**did4 – ESCRT-III complex subunit did4 in Schizosaccharomyces pombe**

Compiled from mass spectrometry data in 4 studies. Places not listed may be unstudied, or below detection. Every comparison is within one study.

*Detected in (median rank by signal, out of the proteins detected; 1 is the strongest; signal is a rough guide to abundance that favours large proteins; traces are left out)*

* cultured cells	rank 990 of 3000 (2 studies, 700 to 1300)

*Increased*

* fission yeast p41-nmt1:slp1 cells grown in EMM; thiamine (4 h, slp1 repression) vs 0 h: 1.8× (n=4)
* fission yeast p41-nmt1:slp1 cells grown in EMM; thiamine (5 h, slp1 repression) vs 0 h: 1.9× (n=4)
* fission yeast p41-nmt1:slp1 cells grown in EMM; thiamine (6 h, slp1 repression) vs 0 h: 1.6× (n=4)

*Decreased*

* culture medium of Schizosaccharomyces pombe cells grown in defined synthetic medium for 12 h; phosphate starvation for 12 h vs phosphate-replete medium: 1.9× (n=3)